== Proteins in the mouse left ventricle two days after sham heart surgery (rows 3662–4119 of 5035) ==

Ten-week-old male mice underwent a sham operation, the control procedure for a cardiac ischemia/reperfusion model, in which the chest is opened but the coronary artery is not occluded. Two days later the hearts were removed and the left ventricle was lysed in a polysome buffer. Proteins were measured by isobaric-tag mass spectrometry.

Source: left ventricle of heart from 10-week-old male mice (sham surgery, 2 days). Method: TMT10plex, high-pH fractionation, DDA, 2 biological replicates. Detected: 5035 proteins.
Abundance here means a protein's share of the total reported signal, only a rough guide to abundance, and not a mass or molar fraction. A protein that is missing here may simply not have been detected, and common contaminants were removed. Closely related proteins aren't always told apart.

gene	name	abundance (ppm)
Bccip	BRCA2 and CDKN1A-interacting protein	29
Agfg2	Arf-GAP domain and FG repeat-containing protein 2	29
Wipi2	WD repeat domain phosphoinositide-interacting protein 2	29
F11r	Junctional adhesion molecule A	29
Iqgap2	Ras GTPase-activating-like protein IQGAP2	29
Pnpo	Pyridoxine-5'-phosphate oxidase	29
Rhob	Rho-related GTP-binding protein RhoB	29
Wls	Protein wntless homolog	29
ENSMUSP00000117420.1	obscurin-like 1	29
Kdm3b	Lysine-specific demethylase 3B	29
Bak1	Bcl-2 homologous antagonist/killer	29
Cox16	Cytochrome c oxidase assembly protein COX16 homolog, mitochondrial	29
Golga1	Golgin subfamily A member 1	29
Ints4	Integrator complex subunit 4	28
Ccdc43	Coiled-coil domain-containing protein 43	28
Adss2	Adenylosuccinate synthetase isozyme 2	28
ENSMUSP00000110679.1	caldesmon 1	28
Dido1	Death-inducer obliterator 1	28
Pik3ca	Phosphatidylinositol 4,5-bisphosphate 3-kinase catalytic subunit alpha isoform	28
Slain2	SLAIN motif-containing protein 2	28
ENSMUSP00000039360.3	periplakin	28
Sec11a	Signal peptidase complex catalytic subunit SEC11A	28
Bet1l	BET1-like protein	28
Pttg1ip	Pituitary tumor-transforming gene 1 protein-interacting protein	28
Tdrd3	Tudor domain-containing protein 3	28
Ubl7	Ubiquitin-like protein 7	28
ENSMUSP00000105200.1	erythrocyte membrane protein band 4.1 like 1	28
Plscr1	Phospholipid scramblase 1	28
Arhgef10l	Rho guanine nucleotide exchange factor 10-like protein	28
Slc4a3	Anion exchange protein 3	28
ENSMUSP00000073551.7	polymerase (DNA directed), gamma	28
Pcbp2	Poly(rC)-binding protein 2	28
Rab31	Ras-related protein Rab-31	28
Apbb1ip	Amyloid beta A4 precursor protein-binding family B member 1-interacting protein	28
Ddx20	Probable ATP-dependent RNA helicase DDX20	28
Ube2q1	Ubiquitin-conjugating enzyme E2 Q1	28
Tcn2	Transcobalamin-2	28
ENSMUSP00000033264.4	tripartite motif-containing 21	28
Nipbl	Nipped-B-like protein	28
Rnps1	RNA-binding protein with serine-rich domain 1	28
Tle5	TLE family member 5	28
Smcr8	Guanine nucleotide exchange protein SMCR8	28
ENSMUSP00000110673.1	caldesmon 1	28
Narf	Nuclear prelamin A recognition factor	28
ENSMUSP00000047123.8	NOP2 nucleolar protein	28
Nelfe	Negative elongation factor E	28
Heatr3	HEAT repeat-containing protein 3	28
Pdlim4	PDZ and LIM domain protein 4	28
Arhgap31	Rho GTPase-activating protein 31	28
Wars2	Tryptophan--tRNA ligase, mitochondrial	28
Mgme1	Mitochondrial genome maintenance exonuclease 1	28
Ptk2b	Protein-tyrosine kinase 2-beta	28
Fam174b	Membrane protein FAM174B	28
Ap1g2	AP-1 complex subunit gamma-like 2	28
Hfe	Hereditary hemochromatosis protein homolog	27
Me2	NAD-dependent malic enzyme, mitochondrial	27
Rbsn	Rabenosyn-5	27
Lsm2	U6 snRNA-associated Sm-like protein LSm2	27
ENSMUSP00000098041.4	kinesin family member 13B	27
Mrc2	C-type mannose receptor 2	27
Limd1	LIM domain-containing protein 1	27
Txndc17	Thioredoxin domain-containing protein 17	27
Rfk	Riboflavin kinase	27
Cnot10	CCR4-NOT transcription complex subunit 10	27
Trappc2	Trafficking protein particle complex subunit 2	27
Sin3a	Paired amphipathic helix protein Sin3a	27
Tmem223	Transmembrane protein 223	27
Paqr4	Progestin and adipoQ receptor family member 4	27
Ypel5	Protein yippee-like 5	27
Letmd1	LETM1 domain-containing protein 1	27
Apod	Apolipoprotein D	27
Mettl9	Protein-L-histidine N-pros-methyltransferase	27
Tnc	Tenascin	27
Elp3	Elongator complex protein 3	27
ENSMUSP00000029574.8	vascular cell adhesion molecule 1	27
ENSMUSP00000095625.3	integrin alpha M	27
Pex11b	Peroxisomal membrane protein 11B	27
Lims2	LIM and senescent cell antigen-like-containing domain protein 2	27
Cpsf1	Cleavage and polyadenylation specificity factor subunit 1	27
ENSMUSP00000106934.1	diacylglycerol kinase zeta	27
Fbxl20	F-box/LRR-repeat protein 20	27
Gpr107	Protein GPR107	27
Mtfmt	Methionyl-tRNA formyltransferase, mitochondrial	27
ENSMUSP00000073618.5	signal-induced proliferation associated gene 1	27
Srp9	Signal recognition particle 9 kDa protein	27
Syn2	Synapsin-2	27
Wdr20	WD repeat-containing protein 20	27
Galns	N-acetylgalactosamine-6-sulfatase	27
Arhgap45	Rho GTPase-activating protein 45	27
Atp7a	Copper-transporting ATPase 1	27
ENSMUSP00000068309.5	tRNA methyltransferase 1 like	27
Aimp1	Aminoacyl tRNA synthase complex-interacting multifunctional protein 1	27
Pex1	Peroxisomal ATPase PEX1	27
Ddhd2	Triacylglycerol hydrolase DDHD2	27
ENSMUSP00000021574.6	GTP binding protein 4	27
ENSMUSP00000043713.5	CDKN2A interacting protein	27
Rxra	Retinoic acid receptor RXR-alpha	27
Adam8	Disintegrin and metalloproteinase domain-containing protein 8	27
Myh14	Myosin-14	27
Fer	Tyrosine-protein kinase Fer	27
ENSMUSP00000025890.8	SCY1-like 1 (S. cerevisiae)	27
Smarca5	SWI/SNF-related matrix-associated actin-dependent regulator of chromatin subfamily A member 5	27
Ubr7	Putative E3 ubiquitin-protein ligase UBR7	27
Abhd4	(Lyso)-N-acylphosphatidylethanolamine lipase	27
Dr1	Protein Dr1	27
ENSMUSP00000100194.1	immunoglobulin kappa variable 6-15	26
ENSMUSP00000081953.4	phosphofurin acidic cluster sorting protein 2	26
Thoc1	THO complex subunit 1	26
Rab4a	Ras-related protein Rab-4A	26
ENSMUSP00000107873.2	Von Willebrand factor	26
Dcaf6	DDB1- and CUL4-associated factor 6	26
Cd74	H-2 class II histocompatibility antigen gamma chain	26
ENSMUSP00000089874.5	SCY1-like 2 (S. cerevisiae)	26
Fkbp2	Peptidyl-prolyl cis-trans isomerase FKBP2	26
Dazap1	DAZ-associated protein 1	26
Arl2	ADP-ribosylation factor-like protein 2	26
Rnf40	E3 ubiquitin-protein ligase BRE1B	26
Tax1bp3	Tax1-binding protein 3	26
Ppip5k1	Inositol hexakisphosphate and diphosphoinositol-pentakisphosphate kinase 1	26
ENSMUSP00000026217.4	conserved helix-loop-helix ubiquitous kinase	26
Dcaf7	DDB1- and CUL4-associated factor 7	26
Kgd4	Alpha-ketoglutarate dehydrogenase component 4	26
Fam168a	Protein FAM168A	26
Tbc1d17	TBC1 domain family member 17	26
Gnai3	Guanine nucleotide-binding protein G(i) subunit alpha-3	26
Wdr77	Methylosome protein WDR77	26
Acot8	Acyl-coenzyme A thioesterase 8	26
Marcks	Myristoylated alanine-rich C-kinase substrate	26
ENSMUSP00000024763.3	mitochondrial ribosomal protein S18A	26
Fem1aa	Protein fem-1 homolog A-A	26
Becn1	Beclin-1	26
Bfar	Bifunctional apoptosis regulator	26
Serinc1	Serine incorporator 1	26
Mtrfr	Mitochondrial translation release factor in rescue	26
Tor3a	Torsin-3A	26
Pon2	Serum paraoxonase/arylesterase 2	26
Ppic	Peptidyl-prolyl cis-trans isomerase C	26
Mfap4	Microfibril-associated glycoprotein 4	26
ENSMUSP00000108466.1	diphosphoinositol pentakisphosphate kinase 2	26
Cmtm4	CKLF-like MARVEL transmembrane domain-containing protein 4	26
Cul7	Cullin-7	26
Gemin5	Gem-associated protein 5	25
Micall1	MICAL-like protein 1	25
Gnb5	Guanine nucleotide-binding protein subunit beta-5	25
Rap2b	Ras-related protein Rap-2b	25
ENSMUSP00000039420.6	general transcription factor IIIC, polypeptide	25
Rps6kb1	Ribosomal protein S6 kinase beta-1	25
Ptgr1	Prostaglandin reductase 1	25
Plrg1	Pleiotropic regulator 1	25
Fam177a1	Protein FAM177A1	25
Atp1b2	Sodium/potassium-transporting ATPase subunit beta-2	25
Psme3ip1	PSME3-interacting protein	25
Jmjd7	Bifunctional peptidase and (3S)-lysyl hydroxylase Jmjd7	25
Acbd5	Acyl-CoA-binding domain-containing protein 5	25
Stard10	START domain-containing protein 10	25
Mvd	Diphosphomevalonate decarboxylase	25
ENSMUSP00000024849.9	elastin microfibril interfacer 2	25
Kpna2	Importin subunit alpha-1	25
Ipo13	Importin-13	25
Smg1	Serine/threonine-protein kinase SMG1	25
Pltp	Phospholipid transfer protein	25
Pithd1	PITH domain-containing protein 1	25
Mrpl35	Large ribosomal subunit protein bL35m	25
Osbpl6	Oxysterol-binding protein-related protein 6	25
Rcc2	Protein RCC2	25
ENSMUSP00000087318.5	mutated in colorectal cancers	25
Cog8	Conserved oligomeric Golgi complex subunit 8	25
Mapre3	Microtubule-associated protein RP/EB family member 3	25
Trmt1	tRNA (guanine(26)-N(2))-dimethyltransferase	25
D8Ertd738e	Leydig cell tumor 10 kDa protein homolog	25
Stradb	STE20-related kinase adapter protein beta	25
Casp9	Caspase-9	25
Col1a2	Collagen alpha-2(I) chain	25
Arhgef7	Rho guanine nucleotide exchange factor 7	25
Rap2c	Ras-related protein Rap-2c	25
Immt	MICOS complex subunit Mic60	25
Ppih	Peptidyl-prolyl cis-trans isomerase H	25
Metap1d	Methionine aminopeptidase 1D, mitochondrial	25
Usp8	Ubiquitin carboxyl-terminal hydrolase 8	25
ENSMUSP00000033939.6	inhibitor of kappaB kinase beta	25
Stk38	Serine/threonine-protein kinase 38	25
Ints3	Integrator complex subunit 3	25
Hm13	Signal peptide peptidase	25
Ptpn9	Tyrosine-protein phosphatase non-receptor type 9	25
ENSMUSP00000036705.8	cyclin G associated kinase	25
Sf3b6	Splicing factor 3B subunit 6	25
Mettl13	eEF1A lysine and N-terminal methyltransferase	24
Prkd2	Serine/threonine-protein kinase D2	24
Pakap	PALM2-AKAP2 fusion protein	24
ENSMUSP00000084114.4	heterogeneous nuclear ribonucleop	24
Nedd1	Protein NEDD1	24
Rad21	Double-strand-break repair protein rad21 homolog	24
Appl2	DCC-interacting protein 13-beta	24
Ngp	Neutrophilic granule protein	24
Dpyd	Dihydropyrimidine dehydrogenase [NADP(+)]	24
Elovl1	Very long chain fatty acid elongase 1	24
Commd6	COMM domain-containing protein 6	24
Ppp1r21	Protein phosphatase 1 regulatory subunit 21	24
ENSMUSP00000089394.3	ATPase, class II, type 9B	24
ENSMUSP00000105965.2	ubiquitin protein ligase E3 component n-recognin	24
Yif1a	Protein YIF1A	24
Lgalsl	Galectin-related protein	24
Hnrnpa3	Heterogeneous nuclear ribonucleoprotein A3	24
Arhgef6	Rho guanine nucleotide exchange factor 6	24
ENSMUSP00000025847.5	fibroblast growth factor (acidic) intracellular bin	24
Chid1	Chitinase domain-containing protein 1	24
Dop1b	Protein DOP1B	24
Them6	Protein THEM6	24
Hpdl	4-hydroxyphenylpyruvate dioxygenase-like protein	24
Mrm2	rRNA methyltransferase 2, mitochondrial	24
Kif3c	Kinesin-like protein KIF3C	24
Kcmf1	E3 ubiquitin-protein ligase KCMF1	24
C6	Complement component C6	24
Cirbp	Cold-inducible RNA-binding protein	24
Rab4b	Ras-related protein Rab-4B	24
Chchd7	Coiled-coil-helix-coiled-coil-helix domain-containing protein 7	24
Ythdf3	YTH domain-containing family protein 3	24
Map4k5	Mitogen-activated protein kinase kinase kinase kinase 5	24
Pigs	GPI-anchor transamidase component PIGS	24
ENSMUSP00000112953.1	pre-mRNA processing factor 39	24
Serinc3	Serine incorporator 3	24
Emc6	ER membrane protein complex subunit 6	24
Rnf20	E3 ubiquitin-protein ligase BRE1A	24
Ptpn1	Tyrosine-protein phosphatase non-receptor type 1	24
Rfesd	Rieske domain-containing protein	24
Trmt10c	tRNA methyltransferase 10 homolog C	24
ENSMUSP00000069851.6	inositol 1,4,5-trisphosphate 3-kinase B	24
Man1a1	Mannosyl-oligosaccharide 1,2-alpha-mannosidase IA	24
ENSMUSP00000097093.3	B-TFIID TATA-box binding protein associated fact	24
Ecm1	Extracellular matrix protein 1	24
Ctr9	RNA polymerase-associated protein CTR9 homolog	24
Smim8	Small integral membrane protein 8	24
Dgka	Diacylglycerol kinase alpha	24
Bst2	Bone marrow stromal antigen 2	24
D2hgdh	D-2-hydroxyglutarate dehydrogenase, mitochondrial	24
Cnbp	CCHC-type zinc finger nucleic acid binding protein	24
Lsm12	Protein LSM12	24
ENSMUSP00000083754.4	G protein-coupled receptor kinase-interactor	24
Pde8a	High affinity cAMP-specific and IBMX-insensitive 3',5'-cyclic phosphodiesterase 8A	24
Zcchc8	Zinc finger CCHC domain-containing protein 8	24
Ostm1	Osteopetrosis-associated transmembrane protein 1	24
Cbx5	Chromobox protein homolog 5	24
Mtmr9	Myotubularin-related protein 9	24
ENSMUSP00000086909.5	exportin 4	24
Fam3c	Protein FAM3C	23
Tmem38b	Trimeric intracellular cation channel type B	23
Ikbip	Inhibitor of nuclear factor kappa-B kinase-interacting protein	23
Fam91a1	Protein FAM91A1	23
ENSMUSP00000114905.1	fibroblast growth factor 13	23
Mark3	MAP/microtubule affinity-regulating kinase 3	23
Ctdnep1	CTD nuclear envelope phosphatase 1	23
Fndc3a	Fibronectin type-III domain-containing protein 3A	23
ENSMUSP00000060100.8	tripartite motif-containing 12C	23
ENSMUSP00000029814.9	mannosidase, beta A, lysosomal	23
Bles03	UPF0696 protein C11orf68 homolog	23
Fhip1a	FHF complex subunit HOOK-interacting protein 1A	23
Pfkfb1	6-phosphofructo-2-kinase/fructose-2,6-bisphosphatase 1	23
Pyurf	Protein preY, mitochondrial	23
Nup210	Nuclear pore membrane glycoprotein 210	23
ENSMUSP00000031378.6	syntaxin 2	23
Fam98a	Protein FAM98A	23
Naa38	N-alpha-acetyltransferase 38, NatC auxiliary subunit	23
Brcc3	Lys-63-specific deubiquitinase BRCC36	23
Plcb3	1-phosphatidylinositol 4,5-bisphosphate phosphodiesterase beta-3	23
ENSMUSP00000064332.6	exocyst complex component 6	23
Zyx	Zyxin	23
Thyn1	Thymocyte nuclear protein 1	23
Btnl9	Butyrophilin-like protein 9	23
ENSMUSP00000101819.1	microtubule-actin crosslinking factor 1	23
Kdr	Vascular endothelial growth factor receptor 2	23
Cul4b	Cullin-4B	23
Tubb3	Tubulin beta-3 chain	23
Ccdc9	Coiled-coil domain-containing protein 9	23
Parm1	Prostate androgen-regulated mucin-like protein 1 homolog	23
Ascc3	Activating signal cointegrator 1 complex subunit 3	23
ENSMUSP00000046337.6	phosphatidylinositol transfer protein, cy	23
Nr3c1	Glucocorticoid receptor	23
Ifrd2	Interferon-related developmental regulator 2	23
Xrcc5	X-ray repair cross-complementing protein 5	23
Syne3	Nesprin-3	23
Cog2	Conserved oligomeric Golgi complex subunit 2	23
Cenpv	Centromere protein V	23
ENSMUSP00000093970.3	Uncharacterized protein C11orf98 homolog	23
Zfand1	AN1-type zinc finger protein 1	23
ENSMUSP00000060761.5	H1 histone family, member X	23
Znfx1	NFX1-type zinc finger-containing protein 1	23
ENSMUSP00000020718.4	smoothelin	23
ENSMUSP00000085906.5	fragile X mental retardation syndrome 1	23
Srrm2	Serine/arginine repetitive matrix protein 2	22
Lbp	Lipopolysaccharide-binding protein	22
Dtx3l	E3 ubiquitin-protein ligase DTX3L	22
Cdv3	Protein CDV3	22
Sirt3	NAD-dependent protein deacetylase sirtuin-3	22
Mpo	Myeloperoxidase	22
ENSMUSP00000103445.3	aldehyde dehydrogenase 16 family, member A1	22
Tmem201	Transmembrane protein 201	22
ENSMUSP00000138158.1	bridging integrator 2	22
Mtmr12	Myotubularin-related protein 12	22
Leng1	Leukocyte receptor cluster member 1 homolog	22
Pet100	Protein PET100 homolog, mitochondrial	22
Proc	Vitamin K-dependent protein C	22
Zc3hc1	Zinc finger C3HC-type protein 1	22
Sestd1	SEC14 domain and spectrin repeat-containing protein 1	22
Ddrgk1	DDRGK domain-containing protein 1	22
Chmp6	Charged multivesicular body protein 6	22
Lrrc1	Leucine-rich repeat-containing protein 1	22
Cemip2	Cell surface hyaluronidase	22
Zeb1	Zinc finger E-box-binding homeobox 1	22
ENSMUSP00000028900.9	VSP16 CORVET/HOPS core subunit	22
Top3b	DNA topoisomerase 3-beta-1	22
Pold1	DNA polymerase delta catalytic subunit	22
Mgat2	Alpha-1,6-mannosyl-glycoprotein 2-beta-N-acetylglucosaminyltransferase	22
Akap8	A-kinase anchor protein 8	22
Wdr91	WD repeat-containing protein 91	22
Necap2	Adaptin ear-binding coat-associated protein 2	22
Slc35f6	Solute carrier family 35 member F6	22
S100a11	Protein S100-A11	22
Pglyrp2	N-acetylmuramoyl-L-alanine amidase	22
ENSMUSP00000061470.8	transmembrane and tetratricopeptide repeat	22
Mospd1	Motile sperm domain-containing protein 1	22
Schip1	Schwannomin-interacting protein 1	22
Hectd3	E3 ubiquitin-protein ligase HECTD3	22
ENSMUSP00000058114.6	Protein C3orf33 homolog	22
Chac2	Putative glutathione-specific gamma-glutamylcyclotransferase 2	22
Ctbs	Di-N-acetylchitobiase	22
ENSMUSP00000018698.5	Y box protein 2	22
Atg5	Autophagy protein 5	22
Ttc12	Tetratricopeptide repeat protein 12	22
Coro6	Coronin-6	22
Uvrag	UV radiation resistance-associated protein	22
Adcy9	Adenylate cyclase type 9	22
Flii	Protein flightless-1 homolog	22
Alg14	UDP-N-acetylglucosamine transferase subunit ALG14	22
Hk3	Hexokinase-3	22
ENSMUSP00000026295.3	TSR2 20S rRNA accumulation	22
Synpo2	Synaptopodin-2	22
Mroh1	Maestro heat-like repeat-containing protein family member 1	22
Col4a2	Collagen alpha-2(IV) chain	22
Cdc42ep4	Cdc42 effector protein 4	22
Tppp	Tubulin polymerization-promoting protein	22
Fbln2	Fibulin-2	22
Mrto4	mRNA turnover protein 4 homolog	22
Chchd4	Mitochondrial intermembrane space import and assembly protein 40	22
Phykpl	5-phosphohydroxy-L-lysine phospho-lyase	22
Npr2	Atrial natriuretic peptide receptor 2	21
ENSMUSP00000138536.1	ring finger protein 113A2	21
ENSMUSP00000134867.1	ecotropic viral integration site 5 like	21
Hcls1	Hematopoietic lineage cell-specific protein	21
ENSMUSP00000007747.8	dihydrouridine synthase 3-like (S. cerevisiae)	21
Vasn	Vasorin	21
Txn2	Thioredoxin, mitochondrial	21
Tmcc1	Transmembrane and coiled-coil domains protein 1	21
Rab3d	Ras-related protein Rab-3D	21
Ncoa5	Nuclear receptor coactivator 5	21
Prkag2	5'-AMP-activated protein kinase subunit gamma-2	21
Nup85	Nuclear pore complex protein Nup85	21
Prkaa1	5'-AMP-activated protein kinase catalytic subunit alpha-1	21
Antxr2	Anthrax toxin receptor 2	21
Mettl17	Ribosome assembly protein METTL17, mitochondrial	21
ENSMUSP00000087496.5	transmembrane protein 87A	21
Dennd6a	Protein DENND6A	21
Ppp1r13b	Apoptosis-stimulating of p53 protein 1	21
ENSMUSP00000092992.4	UBX domain protein 8	21
Ankh	Mineralization regulator ANKH	21
Cpsf7	Cleavage and polyadenylation specificity factor subunit 7	21
Akap10	A-kinase anchor protein 10, mitochondrial	21
Plekho2	Pleckstrin homology domain-containing family O member 2	21
Fhl3	Four and a half LIM domains protein 3	21
ENSMUSP00000047865.7	DEAH (Asp-Glu-Ala-His) box polypeptide 38	21
Cdc73	Parafibromin	21
Tp53bp1	TP53-binding protein 1	21
Bax	Apoptosis regulator BAX	21
Arap1	Arf-GAP with Rho-GAP domain, ANK repeat and PH domain-containing protein 1	21
Chmp4b	Charged multivesicular body protein 4b	21
Pdha2	Pyruvate dehydrogenase E1 component subunit alpha, testis-specific form, mitochondrial	21
ENSMUSP00000100104.1	immunoglobulin kappa variable 1-135	21
Homer3	Homer protein homolog 3	21
Man1b1	Endoplasmic reticulum mannosyl-oligosaccharide 1,2-alpha-mannosidase	21
Cers4	Ceramide synthase 4	21
Sirt4	NAD-dependent protein lipoamidase sirtuin-4, mitochondrial	21
ENSMUSP00000060169.6	insulin-like growth factor binding protein, aci	21
Cdkal1	Threonylcarbamoyladenosine tRNA methylthiotransferase	21
Aldh1a2	Retinal dehydrogenase 2	21
Mff	Mitochondrial fission factor	21
Glmn	Glomulin	21
Pak6	Serine/threonine-protein kinase PAK 6	21
Myd88	Myeloid differentiation primary response protein MyD88	21
Tanc1	Protein TANC1	21
Sec31b	Protein transport protein Sec31B	21
Rrp12	RRP12-like protein	21
Aida	Axin interactor, dorsalization-associated protein	21
Clec16a	Protein CLEC16A	21
ENSMUSP00000025862.7	SWI/SNF related, matrix associated, actin de	20
Bltp3b	Bridge-like lipid transfer protein family member 3B	20
Ctdsp1	Carboxy-terminal domain RNA polymerase II polypeptide A small phosphatase 1	20
Vkorc1l1	Vitamin K epoxide reductase complex subunit 1-like protein 1	20
Luc7l2	Putative RNA-binding protein Luc7-like 2	20
ENSMUSP00000141401.1	DDB1 and CUL4 associated factor 6	20
ENSMUSP00000021381.4	pinin	20
Rb1cc1	RB1-inducible coiled-coil protein 1	20
Arap3	Arf-GAP with Rho-GAP domain, ANK repeat and PH domain-containing protein 3	20
Unc119b	Protein unc-119 homolog B	20
Mbl2	Mannose-binding protein C	20
ENSMUSP00000042544.6	transformation/transcription domain-associate	20
Cers2	Ceramide synthase 2	20
ENSMUSP00000097184.3	apoptosis, caspase activation inhibitor	20
C2cd2l	Phospholipid transfer protein C2CD2L	20
ENSMUSP00000003643.2	creatine kinase, muscle	20
Cfdp1	Craniofacial development protein 1	20
Tango6	Transport and Golgi organization protein 6 homolog	20
Mtrf1l	Peptide chain release factor 1-like, mitochondrial	20
Otud7b	OTU domain-containing protein 7B	20
ENSMUSP00000006205.7	ankyrin repeat and KH domain contain	20
ENSMUSP00000125531.1	complement component 1, s subcomponent 1	20
Hexa	Beta-hexosaminidase subunit alpha	20
Lmtk2	Serine/threonine-protein kinase LMTK2	20
Sec24a	Protein transport protein Sec24A	20
Ccdc167	Coiled-coil domain-containing protein 167	20
Cuta	Protein CutA	20
ENSMUSP00000072386.3	signal recognition particle 19	20
Rad23a	UV excision repair protein RAD23 homolog A	20
ENSMUSP00000005671.8	insulin-like growth factor I receptor	20
ENSMUSP00000027186.5	trafficking protein, kinesin binding 2	20
ENSMUSP00000104864.3	sorting nexin 18	20
Sec61a1	Protein transport protein Sec61 subunit alpha isoform 1	20
Oard1	ADP-ribose glycohydrolase OARD1	20
Gpaa1	GPI-anchor transamidase component GPAA1	20
Ppp4c	Serine/threonine-protein phosphatase 4 catalytic subunit	20
Sqstm1	Sequestosome-1	20
Sumo2	Small ubiquitin-related modifier 2	20
ENSMUSP00000071623.4	zinc finger, CCHC domain containing 6	20
ENSMUSP00000101186.1	phosphatase and actin regulator 2	20
ENSMUSP00000002572.4	solute carrier family 9 (sodium/hydrogen ex	20
ENSMUSP00000122881.1	major facilitator superfamily domain containing	20
Acbd6	Acyl-CoA-binding domain-containing protein 6	20
ENSMUSP00000003442.7	calcium channel, voltage-dependent, beta 3 sub	20
Ubr1	E3 ubiquitin-protein ligase UBR1	20
Selenop	Selenoprotein P	20
ENSMUSP00000105837.1	adaptor-related protein 5 complex, sigma 1 sub	20
Uba5	Ubiquitin-like modifier-activating enzyme 5	20
ENSMUSP00000031862.7	chromobox 3	20
ENSMUSP00000071956.3	leucine rich repeat containing 40	19
Ogfod3	2-oxoglutarate and iron-dependent oxygenase domain-containing protein 3	19
Nckipsd	NCK-interacting protein with SH3 domain	19
Trip4	Activating signal cointegrator 1	19
Smug1	Single-strand selective monofunctional uracil DNA glycosylase	19
Ifit1	Antiviral innate immune response effector IFIT1	19
Cnot3	CCR4-NOT transcription complex subunit 3	19
ENSMUSP00000006754.7	upstream binding transcription factor, RNA p	19
Smarcb1	SWI/SNF-related matrix-associated actin-dependent regulator of chromatin subfamily B member 1	19
Mre11	Double-strand break repair protein MRE11	19
Endod1	Endonuclease domain-containing 1 protein	19
Exosc7	Exosome complex exonuclease RRP42	19
Gtf3c5	General transcription factor 3C polypeptide 5	19
Raf1	RAF proto-oncogene serine/threonine-protein kinase	19
Cnot11	CCR4-NOT transcription complex subunit 11	19
ENSMUSP00000074095.5	synaptosomal-associated protein 91	19
Smarca4	SWI/SNF-related matrix-associated actin-dependent regulator of chromatin subfamily A member 4	19